trpD (Anthranilate phosphoribosyltransferase) in Bordetella pertussis

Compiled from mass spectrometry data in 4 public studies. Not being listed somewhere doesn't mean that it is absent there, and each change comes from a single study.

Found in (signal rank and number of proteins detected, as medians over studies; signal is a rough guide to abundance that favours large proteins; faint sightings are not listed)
• cultured cells	no. 250 of 1500 (4 studies, 130 to 600)

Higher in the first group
• iron-depleted vs iron-replete medium, wild type [Bordetella pertussis Tohama I cultured in Steiner-Scholte medium]: 3.8-fold (n=4)
• iron-depleted vs iron-replete medium, hfq mutant [Bordetella pertussis Tohama I cultured in Steiner-Scholte medium]: 4-fold (n=4)